**At3g09350 – Fes1A in Arabidopsis thaliana**

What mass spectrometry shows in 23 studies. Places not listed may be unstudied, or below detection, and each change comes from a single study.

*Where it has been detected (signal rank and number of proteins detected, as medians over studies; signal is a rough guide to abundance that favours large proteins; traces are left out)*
cell suspension culture [rank 1200 of 4800 (1 study)]
dry seed [rank 1200 of 2800 (1 study)]
seedling [rank 1800 of 4500 (10 studies, middle half 1600 to 2100)]
root [rank 2400 of 7600 (3 studies, 1900 to 4700)]
leaf epidermis (Arabidopsis thaliana with Fusarium graminearum) [rank 1700 of 3600 (1 study)]
cultured cells [rank 1800 of 3500 (3 studies, 920 to 2300)]
whole plant [rank 2000 of 4300 (2 studies, 2000 to 2100)]
leaf epidermis [rank 1900 of 3700 (1 study)]
leaf [rank 2100 of 3300 (2 studies, 1800 to 2300)]

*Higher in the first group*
nitrogen starvation vs control with nitrogen, in atg7 knockout [Arabidopsis thaliana plants]: 1.5x (n=4)